Title: Chlorocebus sabaeus ARHGAP18 Rho GTPase activating protein 18

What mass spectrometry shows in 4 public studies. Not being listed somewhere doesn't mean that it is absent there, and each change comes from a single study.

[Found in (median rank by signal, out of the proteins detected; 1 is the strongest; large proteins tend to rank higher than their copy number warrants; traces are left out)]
• Vero E6 cells; no. 2200 of 5100 (2 studies, 1400 to 3000)
• COS-7 cells; no. 2900 of 7900 (1 study)
• Vero E6 cells (Chlorocebus sabaeus with Severe acute respiratory syndrome coronavirus 2); no. 2300 of 4400 (3 studies, 1400 to 3100)